Title: Homo sapiens CCDC61 – Centrosomal protein CCDC61

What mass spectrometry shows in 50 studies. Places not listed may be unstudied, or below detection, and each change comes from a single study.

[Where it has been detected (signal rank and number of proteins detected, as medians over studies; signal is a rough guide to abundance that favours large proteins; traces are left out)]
* CD4+ T cells [no. 2900 of 7700 (1 study)]
* N/TERT-1 keratinocytes [no. 3800 of 6900 (1 study)]
* OPM-2 cells [no. 4500 of 8100 (1 study)]
* LP-1 cells [no. 4500 of 8100 (1 study)]
* bone marrow plasma cells [no. 4000 of 5900 (1 study)]
* MM.1S cells [no. 4500 of 7600 (2 studies, 4200 to 4800)]
* BT-549 cells [no. 4500 of 7500 (1 study)]
* K562 cells [no. 4400 of 7200 (2 studies, 4300 to 4500)]
* iPSC-derived cardiomyocytes [no. 4900 of 8600 (2 studies, 4000 to 5800)]
* Jurkat cells [no. 4700 of 7700 (1 study)]
* TEX cells [no. 4400 of 6800 (1 study)]
* MDA-MB-231 cells [no. 5300 of 9500 (2 studies, 4500 to 6100)]
* A549 cells [no. 4800 of 7900 (1 study)]
* cardiac endothelial cells [no. 5200 of 8400 (1 study)]
* induced pluripotent stem cells [no. 5700 of 9600 (1 study)]
* HUVEC [no. 5500 of 8500 (1 study)]
* blood outgrowth endothelial cells [no. 5400 of 8300 (1 study)]
* iPSC-derived retinal pigment epithelium [no. 5200 of 7600 (1 study)]
* embryoid bodies [no. 6000 of 9500 (1 study)]
* liver endothelial cells [no. 5700 of 8400 (1 study)]
* brain endothelial cells [no. 5700 of 8500 (1 study)]
* Huh7 cells [no. 6000 of 9100 (2 studies, 4600 to 7300)]
* NCI-H929 cells [no. 5900 of 8500 (1 study)]
* aortic endothelial cells [no. 6000 of 8600 (1 study)]

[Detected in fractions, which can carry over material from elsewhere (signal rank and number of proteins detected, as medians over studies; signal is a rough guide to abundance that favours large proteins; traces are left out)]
* KE-37 cells, centrosomes [no. 520 of 3000 (1 study)]

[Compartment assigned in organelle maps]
* Golgi apparatus, including endosome and lysosome (UniProt gives cytoplasm and cytoskeleton) [HCC827 cells, NCI-H322 cells, U251 cells]
* centrosome [HEK293 cells]

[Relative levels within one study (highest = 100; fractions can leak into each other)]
* HCC70 cells 100, BT-549 cells 79, HCC1187 cells 70, SK-BR-3 cells 61, down to HCC1954 cells 34
* CAL-51 cells 100, HCC1143 cells 59, HCC38 cells 55, HCC1419 cells 53, down to MDA-MB-157 cells 19
* BT-549 cells 100, MDA-MB-231 cells 77, MDA-MB-453 cells 49, MDA-MB-468 cells 41, down to SUM185PE cells 28

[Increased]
* DZNep vs vehicle, mock-infected, in human A549-ACE2 cells: 2.2× (n=4)
* DZNep vs vehicle, SARS-CoV infected, in human A549-ACE2 cells: 2.1× (n=4)
* EBV infection (2 days) vs uninfected, in primary B cells isolated from human peripheral blood and cultured: 2.1× (n=3)
* EBV infection (4 days) vs uninfected, in primary B cells isolated from human peripheral blood and cultured: 1.8× (n=3)

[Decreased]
* 6 Gy irradiation (48 h) vs untreated, in PBRM1 knockout cells, in human 1BR3-hTERT immortalized fibroblasts: 1.8× (n=2)
* SARS-CoV-2 infection (24 h) vs mock, in human Calu-3 cells: 1.6× (n=3)
* narciclasine (24 h) vs DMSO, in human HMC3 microglial cells: quantified only in DMSO control (n=3)
* Inflachromene (5 days) vs untreated, in proliferative early-passage human IMR90 lung fibroblasts: quantified only in untreated (n=3)
* serum starvation (0.01% FBS, 1 day) vs complete medium, in proliferative early-passage human IMR90 lung fibroblasts: quantified only in untreated (n=3)
* day 1 vs day 0 of neuronal differentiation, in H9 human embryonic stem cells differentiating into induced neurons by NGN2 induction: 3.9× (n=2)
* day 2 vs day 0 of neuronal differentiation, in H9 human embryonic stem cells differentiating into induced neurons by NGN2 induction: 5.6× (n=2)
* day 4 vs day 0 of neuronal differentiation, in H9 human embryonic stem cells differentiating into induced neurons by NGN2 induction: 6.7× (n=2)
* day 6 vs day 0 of neuronal differentiation, in H9 human embryonic stem cells differentiating into induced neurons by NGN2 induction: 6.8× (n=2); this study has 3 more such comparisons
* day 60 vs day 5 of maturation, wild type, in human iPSC-derived cardiomyocytes: quantified only in WT day 5 (n=3)
* day 3 of neuronal differentiation vs undifferentiated iPSCs, in human KOLF2.1J iPSCs differentiated into neurons in culture: quantified only in day 0 (n=5)
* day 4 of differentiation vs day 0 iPSCs, in human Ff-I01 iPSCs differentiated into hepatocyte-like cells in 2D culture: 2.5× (n=2)
* day 7 of differentiation vs day 0 iPSCs, in human Ff-I01 iPSCs differentiated into hepatocyte-like cells in 2D culture: 2.1× (n=3)
* day 9 of differentiation vs day 0 iPSCs, in human Ff-I01 iPSCs differentiated into hepatocyte-like cells in 2D culture: 2.8× (n=3)
* day 11 of differentiation vs day 0 iPSCs, in human Ff-I01 iPSCs differentiated into hepatocyte-like cells in 2D culture: 2.2× (n=3); this study has 3 more such comparisons
* imatinib-resistant ImR vs parental K562, both drug-free, in human K562 chronic myeloid leukemia cells and their imatinib-resistant derivative ImR: 1.9× (n=4)
* WEHI-092 (10 µM, 24 h) vs DMSO, in human MDA-MB-231 breast cancer cells: 1.8× (n=5)
* WEHI-092 (6 h) vs DMSO, in human MDA-MB-231 breast cancer cells: 1.7× (n=5)
* WEHI-092 (24 h) vs DMSO, in human MDA-MB-231 breast cancer cells: 1.8× (n=5)
* E14 (1 µM, 18 h) vs DMSO, in human MM.1S multiple myeloma cells: 1.6× (n=4)
* IFN-γ (48 h) vs no IFN-γ, both with PTP4A1 siRNA, in human NCI-H1944 lung adenocarcinoma cells: 1.4× (n=3)
* 5 uM brequinar (24 h) vs DMSO, in human PaTu-8988T pancreatic cancer cells: 1.7× (n=3)
* MVA infection (12 h) vs mock-infected (12 h), in PMA-differentiated human THP-1 macrophages: 1.4× (n=2)
* MVA infection with cytosine arabinoside (12 h) vs mock-infected (12 h), in PMA-differentiated human THP-1 macrophages: 1.3× (n=2)

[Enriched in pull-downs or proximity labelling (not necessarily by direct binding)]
* wild-type HA-N-MYC pull-down vs control pull-down, in anti-HA pull-downs from human HEK293 cells: 4.9× (n=2)
* P44L HA-N-MYC pull-down vs control pull-down, in anti-HA pull-downs from human HEK293 cells: 4.9× (n=2)
* HA-GABARAP-L2 WT pull-down vs HA-only control, in anti-HA pull-downs from human HEK293T cells: quantified only in GABARAP-L2 WT (n=3)
* HA-GABARAP-L2 S87/88A pull-down vs HA-only control, in anti-HA pull-downs from human HEK293T cells: quantified only in S87/88A (n=3)

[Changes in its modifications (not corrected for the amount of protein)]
* S334 phosphorylation (Q9Y6R9): DYRK1A(WT)-SFB overexpression vs parental, in human RPE-1 retinal pigment epithelial cells: 2.9× lower (n=4)
* S334 phosphorylation (Q9Y6R9): kinase-dead DYRK1A(K188R)-SFB vs wild-type DYRK1A-SFB overexpression, in human RPE-1 retinal pigment epithelial cells: 2.3× higher (n=4)
* S334 and/or S336 phosphorylation (Q9Y6R9): CT45 siRNA vs control siRNA, carboplatin, in human 59M ovarian cancer cells: 2.5× higher (n=4)
* S334 and/or S336 phosphorylation (Q9Y6R9): monkeypox virus infection (24 h) vs mock, in human foreskin fibroblast HFF-1 cells: 1.8× lower (n=5)
* S336 phosphorylation (Q9Y6R9): DYRK1A(WT)-SFB overexpression vs parental, in human RPE-1 retinal pigment epithelial cells: 2.3× lower (n=4)
* S336 phosphorylation (Q9Y6R9): kinase-dead DYRK1A(K188R)-SFB vs wild-type DYRK1A-SFB overexpression, in human RPE-1 retinal pigment epithelial cells: 2× higher (n=4)
* S373 and/or S376 phosphorylation (Q9Y6R9): DYRK1B-SFB overexpression (doxycycline, 36 h) vs DYRK1B control line, in human RPE1 epithelial cells: 2× lower (n=2)
* S373 and/or S376 phosphorylation (Q9Y6R9): DYRK1A(WT)-SFB overexpression vs parental, in human RPE-1 retinal pigment epithelial cells: 1.8× lower (n=4)
* S376 phosphorylation (Q9Y6R9): 10% serum (10 min) vs untreated, in human BT-474 cells: 3.6× lower (n=4)
* S376 phosphorylation (Q9Y6R9): 10% serum (10 min) vs untreated, in human cardiac myocytes (HCM) in culture: 3.4× lower (n=4)
* S376 phosphorylation (Q9Y6R9): 10% serum (10 min) vs untreated, in human DLD-1 cells: 8.3× lower (n=4)
* S376 phosphorylation (Q9Y6R9): 10% serum (10 min) vs untreated, in human HaCaT cells: 7.2× lower (n=4)
* S376 phosphorylation (Q9Y6R9): 10% serum (10 min) vs untreated, in human ML-1 cells: 7× lower (n=4)
* S376 phosphorylation (Q9Y6R9): okadaic acid vs untreated, in human retinal pigment epithelial cells: 1.4× lower (n=3)
* S381 phosphorylation (Q9Y6R9): okadaic acid vs untreated, in human retinal pigment epithelial cells: 1.7× lower (n=3)
* S458 phosphorylation (Q9Y6R9): 10% serum (10 min) vs untreated, in human DLD-1 cells: 74× lower (n=4)
* S473 phosphorylation (Q9Y6R9): vvDD-IL2 vaccinia virus infection vs mock, in human PANC-1 pancreatic carcinoma cells: 1.7× higher (n=4)
* S473 phosphorylation (Q9Y6R9): DYRK1A(WT)-SFB overexpression vs parental, in human RPE-1 retinal pigment epithelial cells: 2.2× lower (n=4)
* S473 phosphorylation (Q9Y6R9): kinase-dead DYRK1A(K188R)-SFB vs wild-type DYRK1A-SFB overexpression, in human RPE-1 retinal pigment epithelial cells: 2.3× higher (n=4)
* T285 phosphorylation (Q9Y6R9): LB-100 (4 µM, 12 h) vs untreated, in human SW-480 colorectal adenocarcinoma cells: 1.9× lower (n=4)